# pepB3 aminopeptidase (homolog to leucyl aminopeptidase / aminopeptidase T, Haloferax volcanii

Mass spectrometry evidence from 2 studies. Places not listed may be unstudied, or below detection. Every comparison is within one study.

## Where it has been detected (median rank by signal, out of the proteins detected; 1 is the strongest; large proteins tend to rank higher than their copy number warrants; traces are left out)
• cultured cells	no. 670 of 2200 (1 study)

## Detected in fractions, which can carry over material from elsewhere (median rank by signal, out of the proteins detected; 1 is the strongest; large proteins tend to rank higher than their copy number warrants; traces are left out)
• cultured cells, soluble fraction	no. 110 of 2200 (1 study)
• cultured cells, membranes	no. 270 of 2200 (1 study)